# CYS1, Cysteine proteinase inhibitor 1, Arabidopsis thaliana

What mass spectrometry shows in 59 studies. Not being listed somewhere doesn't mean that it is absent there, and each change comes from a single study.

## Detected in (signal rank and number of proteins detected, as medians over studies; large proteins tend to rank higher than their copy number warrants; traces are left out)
cell suspension culture [no. 92 of 4800 (1 study)]
cultured cells [no. 210 of 3500 (3 studies, 110 to 2800)]
leaf [no. 410 of 2200 (10 studies, middle half 240 to 740)]
seedling [no. 810 of 3100 (12 studies, middle half 430 to 1400)]
root [no. 1700 of 4700 (4 studies, 1100 to 2000)]
dry seed [no. 1500 of 2800 (1 study)]
whole plant [no. 2000 of 4600 (5 studies, 220 to 2900)]
rosette [no. 1600 of 2500 (5 studies, 480 to 2800)]
leaf epidermis (Arabidopsis thaliana with Fusarium graminearum) [no. 2100 of 3600 (1 study)]
seed [no. 3500 of 7800 (1 study)]
mature pollen [no. 2500 of 3700 (1 study)]
shoot [no. 3500 of 5200 (4 studies, 1200 to 4300)]

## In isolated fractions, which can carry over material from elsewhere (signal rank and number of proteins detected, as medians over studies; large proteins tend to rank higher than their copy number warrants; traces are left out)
cell suspension culture, soluble fraction [no. 72 of 6000 (1 study)]
hypocotyl, cytosol [no. 150 of 2900 (1 study)]
leaf, endogenous peptides [no. 37 of 180 (1 study)]
seedling, heat-stable proteome [no. 100 of 650 (1 study)]
leaf, membranes [no. 580 of 2600 (1 study)]

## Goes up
cold (5 °C, 7 days) at low light vs 20 °C at standard light, both with dexamethasone [leaves of hydroponically grown Arabidopsis thaliana plants carrying dexamethasone-inducible HvCKX2 (DEX:CKX)]: 4.2-fold
lincomycin vs untreated, in Col-0 [6-day-old Arabidopsis thaliana Col-0 seedlings]: 2.4-fold (n=3)

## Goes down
phosphate vs phosphate-starved [Arabidopsis thaliana suspension cell cultures]: 2-fold (n=4)
phosphate vs phosphite [Arabidopsis thaliana suspension cell cultures]: 1.5-fold (n=4)
combined high light and chilling stress (72 h) vs control conditions, in Col-0 [rosette leaves of Arabidopsis thaliana Col-0 plants]: 1.7-fold (n=3)
hypk-1 mutant vs wild type [leaves of Arabidopsis thaliana plants]: 1.8-fold (n=3)
hypk-3 mutant vs wild type [leaves of Arabidopsis thaliana plants]: 2.1-fold (n=3)
amiNAA10 knockdown vs wild type [leaves of Arabidopsis thaliana]: 2.7-fold (n=3)
amiNAA15 knockdown vs wild type [leaves of Arabidopsis thaliana]: 2.2-fold (n=3)
pNHP1 line vs wild type [leaves of 28-day-old Arabidopsis thaliana plants]: 1.7-fold (n=3)
pNHP2 line vs wild type [leaves of 28-day-old Arabidopsis thaliana plants]: 1.8-fold (n=3)
gnat7 knockout vs wild type [rosette leaves of 7-week-old Arabidopsis thaliana Col-0 plants grown in short days]: 1.5-fold (n=4)
Cvi-0 vs Col-0, imbibed seeds, monosomal fraction [seeds of Arabidopsis thaliana accession Cvi-0 vs seeds of Arabidopsis thaliana accession Col-0]: 2.5-fold (n=3)
Cvi-0 vs Col-0, imbibed seeds, polysomal fraction [seeds of Arabidopsis thaliana accession Cvi-0 vs seeds of Arabidopsis thaliana accession Col-0]: 2.9-fold (n=3)
snap33-1 mutant vs wild type [12-day-old Arabidopsis thaliana seedlings]: 3.4-fold (n=3)

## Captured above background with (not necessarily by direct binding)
BIN2-YFP-TurboID vs YFP-YFP-TurboID proximity labeling [transgenic Arabidopsis thaliana seedlings expressing TurboID fusions, grown 16 days on 14N or 15N medium]: 5.2-fold (n=2)
GBPL3-TurboID-3HA pull-down vs wild-type control pull-down [streptavidin pull-downs from biotin-treated 7-day-old Arabidopsis thaliana seedlings]: quantified only in GBPL3 bait (n=2)
SWP73B-YFP pull-down vs YFP-only control [anti-GFP pull-downs from three-week-old Arabidopsis thaliana plants]: 3-fold (n=6)
PININ-TurboID vs TurboID-YFP control [streptavidin pull-downs from 10-day-old Arabidopsis thaliana seedlings]: 4.1-fold (n=3)
TurboID-YFP-LTI6b pull-down vs untagged Col-0 background [streptavidin pull-downs from biotin-treated Col-0 seedlings expressing TurboID-YFP-LTI6b vs streptavidin pull-downs from biotin-treated Col-0 seedlings without TurboID construct]: quantified only in LTI6b in Col-0 (n=3)
TurboID-YFP-REM1.2 vs Col-0 without TurboID, both in control medium [streptavidin pull-downs of biotinylated proteins from five-day-old Arabidopsis thaliana seedlings]: quantified only in REM1.2 control (n=3)